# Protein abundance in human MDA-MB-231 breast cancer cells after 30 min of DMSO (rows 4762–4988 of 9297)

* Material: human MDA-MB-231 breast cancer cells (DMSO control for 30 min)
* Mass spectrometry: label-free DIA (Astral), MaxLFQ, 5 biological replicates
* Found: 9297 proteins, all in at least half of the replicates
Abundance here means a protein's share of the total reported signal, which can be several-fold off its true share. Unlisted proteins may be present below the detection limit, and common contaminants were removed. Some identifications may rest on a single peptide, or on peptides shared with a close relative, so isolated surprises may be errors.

| Gene name | Description | Amount (ppm) |
| --- | --- | --- |
| CCDC90B | Coiled-coil domain-containing protein 90B, mitochondrial | 13 |
| GLIPR1 | Glioma pathogenesis-related protein 1 | 13 |
| RNF31 | E3 ubiquitin-protein ligase RNF31 | 13 |
| TTI2 | TELO2-interacting protein 2 | 13 |
| TIMM17A | Mitochondrial import inner membrane translocase subunit Tim17-A | 13 |
| TSTD1 | Thiosulfate:glutathione sulfurtransferase | 13 |
| RNGTT | mRNA-capping enzyme | 13 |
| STARD3NL | STARD3 N-terminal-like protein | 13 |
| CAPN5 | Calpain-5 | 13 |
| OAS3 | 2'-5'-oligoadenylate synthase 3 | 13 |
| RAB33B | Ras-related protein Rab-33B | 13 |
| TVP23B | Golgi apparatus membrane protein TVP23 homolog B | 13 |
| NUBPL | Iron-sulfur cluster transfer protein NUBPL | 13 |
| WFS1 | Wolframin | 13 |
| PRTFDC1 | Phosphoribosyltransferase domain-containing protein 1 | 13 |
| NAF1 | H/ACA ribonucleoprotein complex non-core subunit NAF1 | 13 |
| COQ9 | Ubiquinone biosynthesis protein COQ9, mitochondrial | 13 |
| CARMIL1 | F-actin-uncapping protein LRRC16A | 13 |
| GLA | Alpha-galactosidase A | 13 |
| RPF1 | Ribosome production factor 1 | 13 |
| NCOA7 | Nuclear receptor coactivator 7 | 13 |
| SNX30 | Sorting nexin-30 | 13 |
| NBAS | NBAS subunit of NRZ tethering complex | 13 |
| CAMSAP2 | Calmodulin-regulated spectrin-associated protein 2 | 13 |
| TGFBR1 | TGF-beta receptor type-1 | 13 |
| TASOR2 | Protein TASOR 2 | 13 |
| HLCS | Biotin--protein ligase | 13 |
| WDR48 | WD repeat-containing protein 48 | 13 |
| MTMR1 | Phosphatidylinositol-3-phosphate phosphatase MTMR1 | 13 |
| FRMD8 | FERM domain-containing protein 8 | 13 |
| FNDC3A | Fibronectin type-III domain-containing protein 3A | 13 |
| PLGRKT | Plasminogen receptor (KT) | 13 |
| PDK2 | [Pyruvate dehydrogenase (acetyl-transferring)] kinase isozyme 2, mitochondrial | 13 |
| SMIM12 | Small integral membrane protein 12 | 13 |
| CHD8 | Chromodomain-helicase-DNA-binding protein 8 | 13 |
| WIPI2 | WD repeat domain phosphoinositide-interacting protein 2 | 13 |
| PAK1 | Serine/threonine-protein kinase PAK 1 | 13 |
| BCAM | Basal cell adhesion molecule | 13 |
| TTC27 | Tetratricopeptide repeat protein 27 | 13 |
| ATXN1 | Ataxin-1 | 13 |
| RPAIN | RPA-interacting protein | 13 |
| RIOK1 | Serine/threonine-protein kinase RIO1 | 13 |
| ARMCX1 | Armadillo repeat-containing X-linked protein 1 | 13 |
| MED23 | Mediator of RNA polymerase II transcription subunit 23 | 13 |
| USP25 | Ubiquitin carboxyl-terminal hydrolase 25 | 13 |
| SLC4A7 | Sodium bicarbonate cotransporter 3 | 13 |
| PEDS1 | Plasmanylethanolamine desaturase 1 | 13 |
| CD302 | CD302 antigen | 13 |
| ACTR5 | Actin-related protein 5 | 13 |
| IRS2 | Insulin receptor substrate 2 | 13 |
| RCL1 | RNA 3'-terminal phosphate cyclase-like protein | 13 |
| DMAC1 | Distal membrane-arm assembly complex protein 1 | 13 |
| SERPING1 | Plasma protease C1 inhibitor | 13 |
| PAM | Peptidyl-glycine alpha-amidating monooxygenase | 13 |
| CACUL1 | CDK2-associated and cullin domain-containing protein 1 | 13 |
| DGUOK | Deoxyguanosine kinase, mitochondrial | 13 |
| GRAMD2B | GRAM domain-containing protein 2B | 13 |
| HEMK2 | Methyltransferase HEMK2 | 13 |
| C3orf38 | Uncharacterized protein C3orf38 | 13 |
| TTC19 | Tetratricopeptide repeat protein 19, mitochondrial | 13 |
| NDUFB5 | NADH dehydrogenase [ubiquinone] 1 beta subcomplex subunit 5, mitochondrial | 13 |
| COX16 | Cytochrome c oxidase assembly protein COX16 homolog, mitochondrial | 13 |
| DTNBP1 | Dysbindin | 13 |
| MRPS33 | Small ribosomal subunit protein mS33 | 13 |
| PNPLA2 | Patatin-like phospholipase domain-containing protein 2 | 13 |
| ZNF93 | Zinc finger protein 93 | 13 |
| PLCD1 | 1-phosphatidylinositol 4,5-bisphosphate phosphodiesterase delta-1 | 13 |
| ECD | Protein ecdysoneless homolog | 13 |
| PARP12 | Protein mono-ADP-ribosyltransferase PARP12 | 13 |
| ETFDH | Electron transfer flavoprotein-ubiquinone oxidoreductase, mitochondrial | 13 |
| NOP53 | Ribosome biogenesis protein NOP53 | 13 |
| GAS6 | Growth arrest-specific protein 6 | 13 |
| BCKDK | Branched-chain alpha-ketoacid dehydrogenase kinase | 13 |
| ATF7 | Cyclic AMP-dependent transcription factor ATF-7 | 13 |
| NDFIP1 | NEDD4 family-interacting protein 1 | 13 |
| GORAB | RAB6-interacting golgin | 13 |
| SGPP1 | Sphingosine-1-phosphate phosphatase 1 | 13 |
| SLC39A6 | Zinc transporter ZIP6 | 13 |
| KIAA0930 | Uncharacterized protein KIAA0930 | 13 |
| COL1A1 | Collagen alpha-1(I) chain | 13 |
| METTL16 | RNA N(6)-adenosine-methyltransferase METTL16 | 13 |
| CEP85 | Centrosomal protein of 85 kDa | 13 |
| TFCP2 | Alpha-globin transcription factor CP2 | 13 |
| CLCN3 | H(+)/Cl(-) exchange transporter 3 | 13 |
| DSCC1 | Sister chromatid cohesion protein DCC1 | 13 |
| RIT1 | GTP-binding protein Rit1 | 13 |
| VEZT | Vezatin | 13 |
| BUD13 | BUD13 homolog | 13 |
| SDHD | Succinate dehydrogenase [ubiquinone] cytochrome b small subunit, mitochondrial | 13 |
| CLK1 | Dual specificity protein kinase CLK1 | 13 |
| NBEAL1 | Neurobeachin-like protein 1 | 13 |
| MRM1 | rRNA methyltransferase 1, mitochondrial | 13 |
| FMNL2 | Formin-like protein 2 | 13 |
| UBP1 | Upstream-binding protein 1 | 13 |
| ANKIB1 | Ankyrin repeat and IBR domain-containing protein 1 | 13 |
| LRSAM1 | E3 ubiquitin-protein ligase LRSAM1 | 13 |
| SYF2 | Pre-mRNA-splicing factor SYF2 | 13 |
| BMP2K | BMP-2-inducible protein kinase | 13 |
| SLC30A9 | Proton-coupled zinc antiporter SLC30A9, mitochondrial | 13 |
| TELO2 | Telomere length regulation protein TEL2 homolog | 13 |
| VHL | von Hippel-Lindau disease tumor suppressor | 13 |
| MX1 | Interferon-induced GTP-binding protein Mx1 | 13 |
| DBR1 | Lariat debranching enzyme | 13 |
| COMMD7 | COMM domain-containing protein 7 | 13 |
| RAB4B | Ras-related protein Rab-4B | 12 |
| TMEM87B | Transmembrane protein 87B | 12 |
| MTA3 | Metastasis-associated protein MTA3 | 12 |
| MINDY1 | Ubiquitin carboxyl-terminal hydrolase MINDY-1 | 12 |
| NOL8 | Nucleolar protein 8 | 12 |
| YTHDC2 | 3'-5' RNA helicase YTHDC2 | 12 |
| USP13 | Ubiquitin carboxyl-terminal hydrolase 13 | 12 |
| KNSTRN | Small kinetochore-associated protein | 12 |
| SORT1 | Sortilin | 12 |
| TBC1D10B | TBC1 domain family member 10B | 12 |
| CD55 | Complement decay-accelerating factor | 12 |
| TUSC3 | Dolichyl-diphosphooligosaccharide--protein glycosyltransferase subunit TUSC3 | 12 |
| NOL12 | Nucleolar protein 12 | 12 |
| KIAA1143 | Uncharacterized protein KIAA1143 | 12 |
| ACOT8 | Acyl-coenzyme A thioesterase 8 | 12 |
| PHKG2 | Phosphorylase b kinase gamma catalytic chain, liver/testis isoform | 12 |
| DDX31 | ATP-dependent DNA helicase DDX31 | 12 |
| FKBP14 | Peptidyl-prolyl cis-trans isomerase FKBP14 | 12 |
| ERG28 | Ergosterol biosynthetic protein 28 homolog | 12 |
| ANKRD13A | Ankyrin repeat domain-containing protein 13A | 12 |
| TAF6 | Transcription initiation factor TFIID subunit 6 | 12 |
| ATP11B | Phospholipid-transporting ATPase IF | 12 |
| C14orf119 | Uncharacterized protein C14orf119 | 12 |
| DNAJC17 | DnaJ homolog subfamily C member 17 | 12 |
| SLC25A29 | Mitochondrial basic amino acids transporter | 12 |
| ZFAND3 | AN1-type zinc finger protein 3 | 12 |
| URGCP | Up-regulator of cell proliferation | 12 |
| SARDH | Sarcosine dehydrogenase, mitochondrial | 12 |
| MARK3 | MAP/microtubule affinity-regulating kinase 3 | 12 |
| CDKAL1 | Threonylcarbamoyladenosine tRNA methylthiotransferase | 12 |
| BCL9L | B-cell CLL/lymphoma 9-like protein | 12 |
| HMGXB4 | HMG domain-containing protein 4 | 12 |
| ARHGAP45 | Rho GTPase-activating protein 45 | 12 |
| MAPKAP1 | Target of rapamycin complex 2 subunit MAPKAP1 | 12 |
| AARS2 | Alanine--tRNA ligase, mitochondrial | 12 |
| RGL2 | Ral guanine nucleotide dissociation stimulator-like 2 | 12 |
| HEATR5A | HEAT repeat-containing protein 5A | 12 |
| PHLDA1 | Pleckstrin homology-like domain family A member 1 | 12 |
| IFT27 | Intraflagellar transport protein 27 homolog | 12 |
| CRYBG1 | Beta/gamma crystallin domain-containing protein 1 | 12 |
| MRI1 | Methylthioribose-1-phosphate isomerase | 12 |
| WWP2 | NEDD4-like E3 ubiquitin-protein ligase WWP2 | 12 |
| NOTCH2 | Neurogenic locus notch homolog protein 2 | 12 |
| OXR1 | Oxidation resistance protein 1 | 12 |
| USP28 | Ubiquitin carboxyl-terminal hydrolase 28 | 12 |
| ADGRG1 | Adhesion G-protein coupled receptor G1 | 12 |
| PPP1R21 | Protein phosphatase 1 regulatory subunit 21 | 12 |
| XYLB | Xylulose kinase | 12 |
| PARG | Poly(ADP-ribose) glycohydrolase | 12 |
| CENPB | Major centromere autoantigen B | 12 |
| SETX | Probable helicase senataxin | 12 |
| DUSP11 | RNA/RNP complex-1-interacting phosphatase | 12 |
| DCAF1 | DDB1- and CUL4-associated factor 1 | 12 |
| CD274 | Programmed cell death 1 ligand 1 | 12 |
| ARHGEF17 | Rho guanine nucleotide exchange factor 17 | 12 |
| BLOC1S2 | Biogenesis of lysosome-related organelles complex 1 subunit 2 | 12 |
| TEAD3 | Transcriptional enhancer factor TEF-5 | 12 |
| TAF8 | Transcription initiation factor TFIID subunit 8 | 12 |
| MED22 | Mediator of RNA polymerase II transcription subunit 22 | 12 |
| GPR107 | Protein GPR107 | 12 |
| NSUN5 | 28S rRNA (cytosine-C(5))-methyltransferase | 12 |
| DOCK1 | Dedicator of cytokinesis protein 1 | 12 |
| KIF13A | Kinesin-like protein KIF13A | 12 |
| HECTD3 | E3 ubiquitin-protein ligase HECTD3 | 12 |
| NCOR2 | Nuclear receptor corepressor 2 | 12 |
| B3GAT3 | Galactosylgalactosylxylosylprotein 3-beta-glucuronosyltransferase 3 | 12 |
| RALGAPB | Ral GTPase-activating protein subunit beta | 12 |
| MRC2 | C-type mannose receptor 2 | 12 |
| CDK5RAP2 | CDK5 regulatory subunit-associated protein 2 | 12 |
| NOA1 | Nitric oxide-associated protein 1 | 12 |
| RLIG1 | RNA ligase 1 | 12 |
| ZC3H7A | Zinc finger CCCH domain-containing protein 7A | 12 |
| TMED8 | Protein TMED8 | 12 |
| ZC3H7B | Zinc finger CCCH domain-containing protein 7B | 12 |
| EIF1 | Eukaryotic translation initiation factor 1 | 12 |
| SURF6 | Surfeit locus protein 6 | 12 |
| MKRN2 | E3 ubiquitin-protein ligase makorin-2 | 12 |
| AGRN | Agrin | 12 |
| PFKFB4 | 6-phosphofructo-2-kinase/fructose-2,6-bisphosphatase 4 | 12 |
| STAT5B | Signal transducer and activator of transcription 5B | 12 |
| AAK1 | AP2-associated protein kinase 1 | 12 |
| CDC42EP3 | Cdc42 effector protein 3 | 12 |
| MAOA | Amine oxidase [flavin-containing] A | 12 |
| CYGB | Cytoglobin | 12 |
| HARS2 | Histidine--tRNA ligase, mitochondrial | 12 |
| SLC12A2 | Solute carrier family 12 member 2 | 12 |
| USP4 | Ubiquitin carboxyl-terminal hydrolase 4 | 12 |
| UBN1 | Ubinuclein-1 | 12 |
| NUP42 | Nucleoporin NUP42 | 12 |
| ZNHIT2 | Zinc finger HIT domain-containing protein 2 | 12 |
| RAB24 | Ras-related protein Rab-24 | 12 |
| EVI5L | EVI5-like protein | 12 |
| MLX | Max-like protein X | 12 |
| FN3K | Fructosamine-3-kinase | 12 |
| WDR13 | WD repeat-containing protein 13 | 12 |
| AGPAT5 | 1-acyl-sn-glycerol-3-phosphate acyltransferase epsilon | 12 |
| NAGA | Alpha-N-acetylgalactosaminidase | 12 |
| PHF20L1 | PHD finger protein 20-like protein 1 | 12 |
| GGA1 | ADP-ribosylation factor-binding protein GGA1 | 12 |
| AFF4 | AF4/FMR2 family member 4 | 12 |
| RIOK3 | Serine/threonine-protein kinase RIO3 | 12 |
| NTAN1 | Protein N-terminal asparagine amidohydrolase | 12 |
| MB | Myoglobin | 12 |
| ENPP4 | Bis(5'-adenosyl)-triphosphatase ENPP4 | 12 |
| DDX60 | Probable ATP-dependent RNA helicase DDX60 | 12 |
| SLC12A7 | Solute carrier family 12 member 7 | 12 |
| MICAL1 | [F-actin]-monooxygenase MICAL1 | 12 |
| PTRH1 | Peptidyl-tRNA hydrolase | 12 |
| RBM4B | RNA-binding protein 4B | 12 |
| TSC1 | Hamartin | 12 |
| KHDC4 | KH homology domain-containing protein 4 | 12 |
| SLC35F2 | Solute carrier family 35 member F2 | 12 |
| PGM2L1 | Glucose 1,6-bisphosphate synthase | 12 |
| HAUS3 | HAUS augmin-like complex subunit 3 | 12 |
| SMDT1 | Essential MCU regulator, mitochondrial | 12 |
| CCN2 | CCN family member 2 | 12 |
| PCYOX1L | Prenylcysteine oxidase 1-like | 12 |
| PKP3 | Plakophilin-3 | 12 |
| TMEM245 | Transmembrane protein 245 | 12 |
| UNG | Uracil-DNA glycosylase | 12 |
| KIAA0319L | Dyslexia-associated protein KIAA0319-like protein | 12 |
| REEP6 | Receptor expression-enhancing protein 6 | 12 |
| PGGT1B | Geranylgeranyl transferase type-1 subunit beta | 12 |